CSTB – Cystatin domain-containing protein, Cavia porcellus [A0A286XWN4]

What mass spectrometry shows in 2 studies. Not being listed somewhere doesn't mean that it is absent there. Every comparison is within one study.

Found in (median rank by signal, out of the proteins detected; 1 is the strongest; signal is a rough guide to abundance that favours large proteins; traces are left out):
  cochlea: no. 240 of 1300 (1 study)
  sclera: no. 1400 of 6100 (1 study)
  choroid: no. 1900 of 6700 (1 study)
  retina: no. 2500 of 6600 (1 study)